Arabidopsis thaliana SS3 (Starch synthase 3, chloroplastic/amyloplastic)

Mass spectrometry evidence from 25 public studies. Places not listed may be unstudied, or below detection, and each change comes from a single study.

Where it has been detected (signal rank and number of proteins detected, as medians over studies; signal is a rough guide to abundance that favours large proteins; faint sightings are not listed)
- seed: rank 2400 of 7800 (1 study)
- seedling: rank 2200 of 5400 (9 studies, middle half 1800 to 3000)
- leaf: rank 1700 of 3100 (5 studies, 1500 to 2500)
- shoot: rank 2100 of 4100 (4 studies, 970 to 2200)
- dry seed: rank 1800 of 2800 (1 study)
- whole plant: rank 3100 of 4800 (4 studies, 1800 to 7000)

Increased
- whole seedlings of Arabidopsis thaliana Col-0 grown 3 days in the dark | 24 h white light vs 0 h (etiolated) | 1.7-fold (n=3)
- whole seedlings of Arabidopsis thaliana Col-0 grown 3 days in the dark | 72 h white light vs 0 h (etiolated) | 2.7-fold (n=3)
- whole seedlings of Arabidopsis thaliana Col-0 grown 3 days in the dark | 96 h white light vs 0 h (etiolated) | 2.7-fold (n=3)
- Arabidopsis thaliana Col-0 plants | carbon starvation vs control with carbon | 2.3-fold (n=4)

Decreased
- leaves of 28-day-old Arabidopsis thaliana plants | pNHP1 line vs wild type | 2.5-fold (n=3)
- leaves of 28-day-old Arabidopsis thaliana plants | pNHP2 line vs wild type | 1.7-fold (n=3)
- seedlings of Arabidopsis thaliana Col-0 | 150 mM NaCl for 2 days vs untreated, in Col-0 | 1.6-fold (n=3)
- Arabidopsis thaliana plants | nitrogen starvation vs control with nitrogen, in atg5 knockout | 4.4-fold (n=4)
- Arabidopsis thaliana plants | nitrogen starvation vs control with nitrogen, in atg7 knockout | 2.5-fold (n=4)

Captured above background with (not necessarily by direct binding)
- streptavidin pull-downs from Arabidopsis thaliana seedlings expressing RGA-TurboID vs streptavidin pull-downs from Arabidopsis thaliana seedlings expressing GFP-TurboID | RGA-TurboID pull-down vs GFP-TurboID control | 2.3-fold (n=3)